**Chlorocebus sabaeus HLTF – Helicase like transcription factor [A0A0D9RGB3]**

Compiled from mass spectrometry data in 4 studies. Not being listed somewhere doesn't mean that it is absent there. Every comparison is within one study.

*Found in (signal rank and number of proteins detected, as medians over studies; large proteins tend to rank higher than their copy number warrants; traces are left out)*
* Vero E6 cells [#1400 of 5100 (2 studies, 460 to 2400)]
* Vero E6 cells (Chlorocebus sabaeus with Severe acute respiratory syndrome coronavirus 2) [#2000 of 4400 (3 studies, 790 to 3000)]
* COS-7 cells [#2800 of 7900 (1 study)]